Drosophila melanogaster Steroidogenic acute regulatory protein-like (Start1)

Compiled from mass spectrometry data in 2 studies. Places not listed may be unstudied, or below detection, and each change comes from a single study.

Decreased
- dissected guts of adult male Drosophila melanogaster; P. entomophila infection (6 h) vs uninfected: 2.4-fold (n=5)
- dissected guts of adult male Drosophila melanogaster; P. entomophila infection (16 h) vs uninfected: quantified only in male uninfected (n=5)
- dissected guts of adult female Drosophila melanogaster; P. entomophila infection (16 h) vs uninfected: 3.3-fold (n=5)

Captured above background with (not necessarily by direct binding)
- streptavidin pull-downs of biotinylated proteins from flies with pan-neuronal expression of TurboID-Rab2; active TurboID-Rab2 Q65L vs inactive TurboID-Rab2 S20N: 29-fold (n=4)